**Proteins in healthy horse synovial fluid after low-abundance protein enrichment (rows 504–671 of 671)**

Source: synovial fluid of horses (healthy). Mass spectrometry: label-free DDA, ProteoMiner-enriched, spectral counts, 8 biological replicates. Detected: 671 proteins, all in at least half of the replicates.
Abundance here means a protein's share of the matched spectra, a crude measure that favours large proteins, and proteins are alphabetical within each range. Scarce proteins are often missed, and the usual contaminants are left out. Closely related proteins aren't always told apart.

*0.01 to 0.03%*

| id | description |
| --- | --- |
| A0A3Q2GVX6 | Uncharacterized protein |
| A0A3Q2I2H1 | Ig-like domain-containing protein |
| A0A3Q2L588 | AIG1-type G domain-containing protein |
| A0A9L0RWK4 | NADP-dependent oxidoreductase domain-containing protein |
| A0A9L0S6X0 | Large ribosomal subunit protein uL5 |
| A0A9L0T3X9 | Cytidine deaminase |
| A0A9L0TU46 | Retinoic acid receptor responder protein 2 |
| A9XTR2 | Melanoma inhibitory activity protein |
| ACP1 | Low molecular weight phosphotyrosine protein phosphatase |
| ADAMDEC1 | ADAM like decysin 1 |
| ADAMTS13 | ADAM metallopeptidase with thrombospondin type 1 motif 13 |
| ADGRE5 | Adhesion G protein-coupled receptor E5 |
| ALDH16A1 | Aldehyde dehydrogenase family 16 member A1 |
| ALDH1A3 | Retinaldehyde dehydrogenase 3 |
| ANG | Angiogenin |
| ANTXR2 | Anthrax toxin receptor |
| APOF | Timeless circadian regulator |
| APPL1 | DCC-interacting protein 13-alpha |
| ARF6 | ADP-ribosylation factor 6 |
| ARHGAP1 | Rho GTPase activating protein 1 |
| ARL3 | ADP-ribosylation factor-like protein 3 |
| ARPC5 | Actin-related protein 2/3 complex subunit 5 |
| ATP6V1D | V-type proton ATPase subunit D |
| B4GALNT1 | Beta-1,4-N-acetyl-galactosaminyltransferase 1 |
| CAMK1D | calcium/calmodulin-dependent protein kinase |
| CAPN1 | Calpain-1 catalytic subunit |
| CAPNS1 | Calpain small subunit 1 |
| CCT2 | T-complex protein 1 subunit beta |
| CCT4 | T-complex protein 1 subunit delta |
| CCT5 | T-complex protein 1 subunit epsilon |
| CDH1 | Cadherin-1 |
| CLEC3B | C-type lectin domain family 3 member B |
| CLTA | Clathrin light chain |
| CNN2 | Calponin |
| COL6A1 | Collagen alpha-1(VI) chain |
| DDX1 | ATP-dependent RNA helicase |
| DDX17 | RNA helicase |
| DNAJB1 | DnaJ heat shock protein family (Hsp40) member B1 |
| EHD1 | EH domain-containing protein 1 |
| EIF4H | Eukaryotic translation initiation factor 4H |
| ESD | S-formylglutathione hydrolase |
| ETF1 | Eukaryotic peptide chain release factor subunit 1 |
| F5 | Coagulation factor V |
| F6VIG9 | Adenosylhomocysteinase |
| F6WKI2 | Glutamate--cysteine ligase regulatory subunit |
| GANAB | Neutral alpha-glucosidase AB |
| GBA1 | Glucosylceramidase |
| GET3 | Guided entry of tail-anchored proteins factor 3, ATPase |
| GNB1 | G protein subunit beta 1 |
| GPNMB | Transmembrane glycoprotein NMB |
| GRP78 | 78 kDa glucose-regulated protein |
| H1-0 | Histone H1.0 |
| H2BC12 | Histone H2B |
| HEXB | Beta-hexosaminidase |
| HINT1 | Histidine triad nucleotide binding protein 1 |
| HSP90AB1 | Heat shock protein HSP 90-beta |
| IGFBP5 | Insulin-like growth factor-binding protein 5 |
| IL18 | Interleukin-18 |
| K9K2I6 | Adenylosuccinate lyase |
| K9KFE5 | S-phase kinase-associated protein 1-like protein |
| KAZALD1 | Kazal type serine peptidase inhibitor domain 1 |
| KIF5B | Kinesin-like protein |
| LASP1 | LIM and SH3 domain protein 1 |
| LECT2 | Leukocyte cell-derived chemotaxin-2 |
| LOC100060815 | Sushi domain-containing protein |
| LOC100147160 | AIG1-type G domain-containing protein |
| LOX | Lysyl oxidase homolog |
| LTBP2 | Latent-transforming growth factor beta-binding protein 2 |
| MAPK3 | Mitogen-activated protein kinase |
| MARCO | Macrophage receptor with collagenous structure |
| MASP1 | Complement C1s subcomponent |
| NAPA | NSF attachment protein alpha |
| NBL1 | Neuroblastoma suppressor of tumorigenicity 1 |
| NCF2 | Neutrophil cytosol factor 2 |
| NCF4 | Neutrophil cytosol factor 4 |
| NDRG1 | N-myc downstream regulated 1 |
| NPEPPS | Aminopeptidase |
| P81710 | Lysozyme C, spleen isozyme |
| PDCD4 | Programmed cell death protein 4 |
| PFN1 | Profilin |
| PMM2 | Phosphomannomutase |
| PRPS2 | Ribose-phosphate pyrophosphokinase 1 |
| PSMA7 | Proteasome 20S subunit alpha 7 |
| PSMB1 | Proteasome subunit beta type-1 |
| PSMC2 | 26S proteasome regulatory subunit 7 |
| PSMC5 | 26S proteasome regulatory subunit 8 |
| PSMD1 | 26S proteasome non-ATPase regulatory subunit 1 |
| PSMD8 | 26S proteasome non-ATPase regulatory subunit 8 |
| PSMD9 | 26S proteasome non-ATPase regulatory subunit 9 |
| PSME2 | Proteasome activator complex subunit 2 |
| PTGR1 | Prostaglandin reductase 1 |
| RANBP1 | Ran-specific GTPase-activating protein |
| RARRES1 | Retinoic acid receptor responder 1 |
| RPL10A | Ribosomal protein |
| RPL23A | Large ribosomal subunit protein uL23 |
| RPL27 | 60S ribosomal protein L27 |
| RPL5 | Large ribosomal subunit protein uL18 |
| RPL8 | Large ribosomal subunit protein uL2 |
| RPS12 | 40S ribosomal protein S12 |
| RPS19 | Ribosomal protein S19 |
| RPS8 | 40S ribosomal protein S8 |
| RPS9 | Small ribosomal subunit protein uS4 |
| S100A1 | Protein S100-A1 |
| S100A10 | Protein S100-A10 |
| S100A11 | Protein S100 |
| SAR1A | small monomeric GTPase |
| SARS1 | Serine--tRNA ligase, cytoplasmic |
| SDC2 | Syndecan |
| SETD7 | Histone-lysine N-methyltransferase SETD7 |
| SGTA | Small glutamine-rich tetratricopeptide repeat-containing protein alpha |
| SH3GLB1 | Endophilin-B1 |
| SIRT2 | NAD-dependent protein deacetylase sirtuin-2 |
| SNX3 | Sorting nexin-3 |
| SPON1 | Spondin-1 |
| SUSD5 | Sushi domain containing 5 |
| TPP1 | Tripeptidyl-peptidase 1 |
| TTC38 | Tetratricopeptide repeat protein 38 |
| VPS29 | Vacuolar protein sorting-associated protein 29 |
| VPS4B | vesicle-fusing ATPase |
| XPNPEP1 | Xaa-Pro aminopeptidase 1 |

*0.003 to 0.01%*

| gene | protein |
| --- | --- |
| A0A5F5PHD0 | Ig-like domain-containing protein |
| A0A5F5PNV1 | glutathione transferase |
| ADAMTSL4 | ADAMTS like 4 |
| AP2S1 | AP complex subunit sigma |
| APOC4 | Apolipoprotein C-IV |
| ARAP1 | Arf-GAP with Rho-GAP domain, ANK repeat and PH domain-containing protein 1 |
| ARPC3 | Actin-related protein 2/3 complex subunit 3 |
| ATP6V1G1 | V-type proton ATPase subunit G |
| ATP6V1H | V-type proton ATPase subunit H |
| B4GALT1 | Beta-1,4-galactosyltransferase |
| CCT7 | T-complex protein 1 subunit eta |
| CRIP2 | Cysteine-rich protein 2 |
| CRYAB | Alpha-crystallin B chain |
| CYRIB | CYFIP related Rac1 interactor B |
| DAG1 | Dystroglycan 1 |
| DCTD | Deoxycytidylate deaminase |
| DEFB1 | Beta-defensin 1 |
| ENPP2 | Autotaxin |
| F11 | Coagulation factor XI |
| F7DEN7 | Canopy FGF signaling regulator 2 |
| FSTL3 | Follistatin-related protein 3 |
| GMPPB | Mannose-1-phosphate guanylyltransferase catalytic subunit beta |
| HNRNPA2B1 | Heterogeneous nuclear ribonucleoproteins A2/B1 |
| LGMN | Legumain |
| LOC100054601 | Xanthine dehydrogenase/oxidase |
| LOC102149234 | Adenylyl cyclase-associated protein |
| LYPLA1 | Acyl-protein thioesterase 1 |
| LYPLA2 | palmitoyl-protein hydrolase |
| MASP2 | Complement C1s subcomponent |
| MIF | Macrophage migration inhibitory factor |
| MMP14 | Membrane-type matrix metalloproteinase 1 |
| NAP1L1 | Nucleosome assembly protein 1 like 1 |
| NHLRC2 | NHL repeat-containing protein 2 |
| PGM3 | Phosphoacetylglucosamine mutase |
| PLXDC2 | Plexin domain containing 2 |
| PSMD5 | 26S proteasome non-ATPase regulatory subunit 5 |
| RAB10 | small monomeric GTPase |
| RPL13A | Large ribosomal subunit protein uL13 |
| RPL14 | Large ribosomal subunit protein eL14 |
| RPS13 | Small ribosomal subunit protein uS15 |
| RPS24 | 40S ribosomal protein S24 |
| RTN4 | Reticulon |
| RTRAF | RNA transcription, translation and transport factor protein |
| SFPQ | Splicing factor proline and glutamine rich |
| SNRPD2 | Small nuclear ribonucleoprotein Sm D2 |
| TOLLIP | Toll-interacting protein |
| TPT1 | Translationally-controlled tumor protein |
| USO1 | General vesicular transport factor p115 |